Title: CALCOCO2, calcium binding and coiled-coil domain 2, Sus scrofa

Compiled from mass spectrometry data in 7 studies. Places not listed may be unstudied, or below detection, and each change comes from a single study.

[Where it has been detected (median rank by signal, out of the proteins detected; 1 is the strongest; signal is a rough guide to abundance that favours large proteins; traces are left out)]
• anterior pituitary cells	rank 2500 of 6400 (1 study)
• granulosa cells	rank 2400 of 4300 (1 study)
• longissimus dorsi muscle	rank 2800 of 5100 (1 study)
• right atrium	rank 3200 of 5200 (1 study)
• left atrium	rank 3300 of 5200 (1 study)
• lung	rank 3600 of 6100 (1 study)
• left ventricle	rank 3200 of 5000 (1 study)
• pancreatic ductal organoids	rank 4200 of 8300 (1 study)
• right ventricle	rank 3400 of 5000 (1 study)

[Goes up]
• 240 days vs 60 days of age [backfat of Ningxiang barrow pigs]: 1.4× (n=3)